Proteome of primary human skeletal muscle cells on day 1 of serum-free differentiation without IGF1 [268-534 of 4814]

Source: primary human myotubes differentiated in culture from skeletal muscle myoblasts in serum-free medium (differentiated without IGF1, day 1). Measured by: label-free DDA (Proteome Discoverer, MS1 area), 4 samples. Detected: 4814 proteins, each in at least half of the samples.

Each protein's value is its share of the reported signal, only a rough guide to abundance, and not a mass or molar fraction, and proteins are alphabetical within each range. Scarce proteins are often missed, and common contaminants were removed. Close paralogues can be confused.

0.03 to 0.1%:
* ACAA2 – 3-ketoacyl-CoA thiolase, mitochondrial
* ACADVL – Very long-chain specific acyl-CoA dehydrogenase, mitochondrial
* ACTA2 – Actin, aortic smooth muscle
* ACTR2 – Actin-related protein 2
* ACTR3 – Actin-related protein 3
* ADH5 – Alcohol dehydrogenase class-3
* AK1 – Adenylate kinase isoenzyme 1
* ALPL – Alkaline phosphatase, tissue-nonspecific isozyme
* ALYREF – THO complex subunit 4
* ANP32A – Acidic leucine-rich nuclear phosphoprotein 32 family member A
* ANP32B – Acidic leucine-rich nuclear phosphoprotein 32 family member B
* AP1B1 – AP-1 complex subunit beta-1
* APEX1 – DNA repair nuclease/redox regulator APEX1
* APMAP – Adipocyte plasma membrane-associated protein
* ARL6IP5 – PRA1 family protein 3
* ARPC2 – Actin-related protein 2/3 complex subunit 2
* ARPC3 – Actin-related protein 2/3 complex subunit 3
* ARPC4 – Actin-related protein 2/3 complex subunit 4
* ARPC5 – Actin-related protein 2/3 complex subunit 5
* ARSA – Arylsulfatase A
* ATP5F1C – ATP synthase F(1) complex subunit gamma, mitochondrial
* ATP5ME – ATP synthase F(0) complex subunit e, mitochondrial
* ATP5PO – ATP synthase peripheral stalk subunit OSCP, mitochondrial
* BCAP31 – B-cell receptor-associated protein 31
* BSG – Basigin
* BTF3 – Transcription factor BTF3
* CANX – Calnexin
* CAPN2 – Calpain-2 catalytic subunit
* CAPZA1 – F-actin-capping protein subunit alpha-1
* CAPZB – F-actin-capping protein subunit beta
* CAVIN2 – Caveolae-associated protein 2
* CCDC43 – Coiled-coil domain-containing protein 43
* CCT2 – T-complex protein 1 subunit beta
* CCT3 – T-complex protein 1 subunit gamma
* CCT4 – T-complex protein 1 subunit delta
* CCT5 – T-complex protein 1 subunit epsilon
* CCT6A – T-complex protein 1 subunit zeta
* CCT7 – T-complex protein 1 subunit eta
* CCT8 – T-complex protein 1 subunit theta
* CD63 – CD63 antigen
* CD99 – CD99 antigen
* CDC42 – Cell division control protein 42 homolog
* CDH13 – Cadherin-13
* CDK5 – Cyclin-dependent kinase 5
* CFL2 – Cofilin-2
* CHMP4A – Charged multivesicular body protein 4a
* CIRBP – Cold-inducible RNA-binding protein
* CNN1 – Calponin-1
* CNN2 – Calponin-2
* COLGALT2 – Procollagen galactosyltransferase 2
* COMT – Catechol O-methyltransferase
* COTL1 – Coactosin-like protein
* COX4I1 – Cytochrome c oxidase subunit 4 isoform 1, mitochondrial
* CREB1 – Cyclic AMP-responsive element-binding protein 1
* CRIP2 – Cysteine-rich protein 2
* CS – Citrate synthase, mitochondrial
* CSRP2 – Cysteine and glycine-rich protein 2
* CYB5R1 – NADH-cytochrome b5 reductase 1
* DAD1 – Dolichyl-diphosphooligosaccharide--protein glycosyltransferase subunit DAD1
* DDOST – Dolichyl-diphosphooligosaccharide--protein glycosyltransferase 48 kDa subunit
* DDX47 – Probable ATP-dependent RNA helicase DDX47
* DNAH8 – Dynein axonemal heavy chain 8
* DNAJC10 – DnaJ homolog subfamily C member 10
* DNAJC3 – DnaJ homolog subfamily C member 3
* DPYSL2 – Dihydropyrimidinase-related protein 2
* DYNLL1 – Dynein light chain 1, cytoplasmic
* ECH1 – Delta(3,5)-Delta(2,4)-dienoyl-CoA isomerase, mitochondrial
* EEF1B2 – Elongation factor 1-beta
* EHD2 – EH domain-containing protein 2
* EIF4A1 – Eukaryotic initiation factor 4A-I
* EMD – Emerin
* ENO2 – Gamma-enolase
* EPPK1 – Epiplakin
* ERP44 – Endoplasmic reticulum resident protein 44
* ESD – S-formylglutathione hydrolase
* ETFA – Electron transfer flavoprotein subunit alpha, mitochondrial
* EWSR1 – RNA-binding protein EWS
* FKBP10 – Peptidyl-prolyl cis-trans isomerase FKBP10
* FKBP9 – Peptidyl-prolyl cis-trans isomerase FKBP9
* FUS – RNA-binding protein FUS
* G6PD – Glucose-6-phosphate 1-dehydrogenase
* GBE1 – 1,4-alpha-glucan-branching enzyme
* GDI1 – Rab GDP dissociation inhibitor alpha
* GDI2 – Rab GDP dissociation inhibitor beta
* GLO1 – Lactoylglutathione lyase
* GNAQ – Guanine nucleotide-binding protein G(q) subunit alpha
* GNB1 – Guanine nucleotide-binding protein G(I)/G(S)/G(T) subunit beta-1
* GNG12 – Guanine nucleotide-binding protein G(I)/G(S)/G(O) subunit gamma-12
* GNS – N-acetylglucosamine-6-sulfatase
* GPN1 – GPN-loop GTPase 1
* GSTO1 – Glutathione S-transferase omega-1
* H1-0 – Histone H1.0
* H1-10 – Histone H1.10
* HDGF – Hepatoma-derived growth factor
* HMGA1 – High mobility group protein HMG-I/HMG-Y
* HMOX1 – Heme oxygenase 1
* HMOX2 – Heme oxygenase 2
* HNRNPH2 – Heterogeneous nuclear ribonucleoprotein H2
* HNRNPL – Heterogeneous nuclear ribonucleoprotein L
* HNRNPM – Heterogeneous nuclear ribonucleoprotein M
* HP1BP3 – Heterochromatin protein 1-binding protein 3
* HSPA1B – Heat shock 70 kDa protein 1B
* HSPA9 – Stress-70 protein, mitochondrial
* IDH2 – Isocitrate dehydrogenase [NADP], mitochondrial
* IFITM3 – Interferon-induced transmembrane protein 3
* ILF2 – Interleukin enhancer-binding factor 2
* ILF3 – Interleukin enhancer-binding factor 3
* IQGAP1 – Ras GTPase-activating-like protein IQGAP1
* ITGA3 – Integrin alpha-3
* IVD – Isovaleryl-CoA dehydrogenase, mitochondrial
* KHDRBS1 – KH domain-containing, RNA-binding, signal transduction-associated protein 1
* LAMP1 – Lysosome-associated membrane glycoprotein 1
* LASP1 – LIM and SH3 domain protein 1
* LIMA1 – LIM domain and actin-binding protein 1
* LMO7 – LIM domain only protein 7
* LRRC59 – Leucine-rich repeat-containing protein 59
* LYPLAL1 – Lysophospholipase-like protein 1
* MAP1LC3B – Microtubule-associated protein 1 light chain 3 beta
* MAP4 – Microtubule-associated protein 4
* MAPRE1 – Microtubule-associated protein RP/EB family member 1
* MMAA – Methylmalonic aciduria type A protein, mitochondrial
* MT-CO2 – Cytochrome c oxidase subunit 2
* MVP – Major vault protein
* MYBPC1 – Myosin-binding protein C, slow-type
* MYL9 – Myosin regulatory light polypeptide 9
* NACA2 – Nascent polypeptide-associated complex subunit alpha-2
* NAP1L1 – Nucleosome assembly protein 1-like 1
* NAV2 – Neuron navigator 2
* NBEA – Neurobeachin
* NDUFA4 – Cytochrome c oxidase subunit NDUFA4
* NDUFV2 – NADH dehydrogenase [ubiquinone] flavoprotein 2, mitochondrial
* NEB – Nebulin
* NGLY1 – Peptide-N(4)-(N-acetyl-beta-glucosaminyl)asparagine amidase
* NIBAN2 – Protein Niban 2
* NME1 – Nucleoside diphosphate kinase A
* NONO – Non-POU domain-containing octamer-binding protein
* NOSIP – Nitric oxide synthase-interacting protein
* NSFL1C – NSFL1 cofactor p47
* NT5E – 5'-nucleotidase
* NUCKS1 – Nuclear ubiquitous casein and cyclin-dependent kinase substrate 1
* NUDT5 – ADP-sugar pyrophosphatase
* NUP54 – Nucleoporin p54
* P4HA1 – Prolyl 4-hydroxylase subunit alpha-1
* P4HA2 – Prolyl 4-hydroxylase subunit alpha-2
* PA2G4 – Proliferation-associated protein 2G4
* PABPC1 – Polyadenylate-binding protein 1
* PAFAH1B2 – Platelet-activating factor acetylhydrolase IB subunit alpha2
* PALLD – Palladin
* PARK7 – Parkinson disease protein 7
* PCBP2 – Poly(rC)-binding protein 2
* PDCD5 – Programmed cell death protein 5
* PDIA4 – Protein disulfide-isomerase A4
* PDLIM5 – PDZ and LIM domain protein 5
* PFKP – ATP-dependent 6-phosphofructokinase, platelet type
* PGRMC1 – Membrane-associated progesterone receptor component 1
* PHB1 – Prohibitin 1
* PHB2 – Prohibitin-2
* PLIN3 – Perilipin-3
* PLP2 – Proteolipid protein 2
* PLS3 – Plastin-3
* PPIL3 – Peptidyl-prolyl cis-trans isomerase-like 3
* PPP1CB – Serine/threonine-protein phosphatase PP1-beta catalytic subunit
* PPP1R2 – Protein phosphatase inhibitor 2
* PPP2R1A – Serine/threonine-protein phosphatase 2A 65 kDa regulatory subunit A alpha isoform
* PRDX2 – Peroxiredoxin-2
* PRDX4 – Peroxiredoxin-4
* PRDX5 – Peroxiredoxin-5, mitochondrial
* PSMA1 – Proteasome subunit alpha type-1
* PSMA3 – Proteasome subunit alpha type-3
* PSMA6 – Proteasome subunit alpha type-6
* PSMA7 – Proteasome subunit alpha type-7
* PSMB1 – Proteasome subunit beta type-1
* PSME1 – Proteasome activator complex subunit 1
* PSME2 – Proteasome activator complex subunit 2
* PTGES3 – Prostaglandin E synthase 3
* PTGIS – Prostacyclin synthase
* PTMS – Parathymosin
* RAB7A – Ras-related protein Rab-7a
* RAC1 – Ras-related C3 botulinum toxin substrate 1
* RALA – Ras-related protein Ral-A
* RANBP1 – Ran-specific GTPase-activating protein
* RBBP5 – Retinoblastoma-binding protein 5
* RBMX – RNA-binding motif protein, X chromosome
* RCN1 – Reticulocalbin-1
* REEP5 – Receptor expression-enhancing protein 5
* RHOA – Transforming protein RhoA
* RHOC – Rho-related GTP-binding protein RhoC
* RNH1 – Ribonuclease inhibitor
* RPAP1 – RNA polymerase II-associated protein 1
* RPL10 – Large ribosomal subunit protein uL16
* RPL18A – Large ribosomal subunit protein eL20
* RPL28 – Large ribosomal subunit protein eL28
* RPL30 – Large ribosomal subunit protein eL30
* RPL32 – Large ribosomal subunit protein eL32
* RPL36 – Large ribosomal subunit protein eL36
* RPL37A – Large ribosomal subunit protein eL43
* RPLP2 – Large ribosomal subunit protein P2
* RPN1 – Dolichyl-diphosphooligosaccharide--protein glycosyltransferase subunit 1
* RPS10 – Small ribosomal subunit protein eS10
* RPS11 – Small ribosomal subunit protein uS17
* RPS12 – Small ribosomal subunit protein eS12
* RPS15 – Small ribosomal subunit protein uS19
* RPS26 – Small ribosomal subunit protein eS26
* RTN3 – Reticulon-3
* RTN4 – Reticulon-4
* RUNX1 – Runt-related transcription factor 1
* S100A10 – Protein S100-A10
* S100A13 – Protein S100-A13
* S100A16 – Protein S100-A16
* SEC22B – Vesicle-trafficking protein SEC22b
* SEC61A1 – Protein transport protein Sec61 subunit alpha isoform 1
* SEC61B – Protein transport protein Sec61 subunit beta
* SELENOT – Thioredoxin reductase-like selenoprotein T
* SEPTIN11 – Septin-11
* SEPTIN9 – Septin-9
* SERBP1 – SERPINE1 mRNA-binding protein 1
* SFPQ – Splicing factor, proline- and glutamine-rich
* SH3BGRL3 – SH3 domain-binding glutamic acid-rich-like protein 3
* SIAE – Sialate O-acetylesterase
* SLC25A3 – Solute carrier family 25 member 3
* SLC25A5 – ADP/ATP translocase 2
* SLC25A6 – ADP/ATP translocase 3
* SLC33A1 – Acetyl-coenzyme A transporter 1
* SLC3A2 – Amino acid transporter heavy chain SLC3A2
* SNRPD1 – Small nuclear ribonucleoprotein Sm D1
* SNRPE – Small nuclear ribonucleoprotein E
* SPTBN1 – Spectrin beta chain, non-erythrocytic 1
* SRSF2 – Serine/arginine-rich splicing factor 2
* SRSF3 – Serine/arginine-rich splicing factor 3
* SRSF7 – Serine/arginine-rich splicing factor 7
* SSB – Lupus La protein
* SSR1 – Translocon-associated protein subunit alpha
* SSR4 – Translocon-associated protein subunit delta
* STMN1 – Stathmin
* SUB1 – Activated RNA polymerase II transcriptional coactivator p15
* SUMO3 – Small ubiquitin-related modifier 3
* SUMO4 – Small ubiquitin-related modifier 4
* SURF4 – Surfeit locus protein 4
* SYNCRIP – Heterogeneous nuclear ribonucleoprotein Q
* TALDO1 – Transaldolase
* TBCB – Tubulin-folding cofactor B
* TCP1 – T-complex protein 1 subunit alpha
* TMED2 – Transmembrane emp24 domain-containing protein 2
* TMED9 – Transmembrane emp24 domain-containing protein 9
* TMEM33 – Transmembrane protein 33
* TMEM43 – Transmembrane protein 43
* TNNI1 – Troponin I, slow skeletal muscle
* TPD52L2 – Tumor protein D54
* TSNAX – Translin-associated protein X
* TTN – Titin
* TUBAL3 – Tubulin alpha chain-like 3
* TUFM – Elongation factor Tu, mitochondrial
* TXNRD1 – Thioredoxin reductase 1, cytoplasmic
* UBA1 – Ubiquitin-like modifier-activating enzyme 1
* UBE2D3 – Ubiquitin-conjugating enzyme E2 D3
* UBE2I – SUMO-conjugating enzyme UBC9
* UBE2L3 – Ubiquitin-conjugating enzyme E2 L3
* UGDH – UDP-glucose 6-dehydrogenase
* UQCRFS1 – Cytochrome b-c1 complex subunit Rieske, mitochondrial
* VAT1 – Synaptic vesicle membrane protein VAT-1 homolog
* VDAC1 – Non-selective voltage-gated ion channel VDAC1
* VDAC2 – Non-selective voltage-gated ion channel VDAC2
* VMA21 – Vacuolar ATPase assembly integral membrane protein VMA21
* XRCC5 – X-ray repair cross-complementing protein 5
* XRCC6 – X-ray repair cross-complementing protein 6
* YWHAH – 14-3-3 protein eta
* ZYX – Zyxin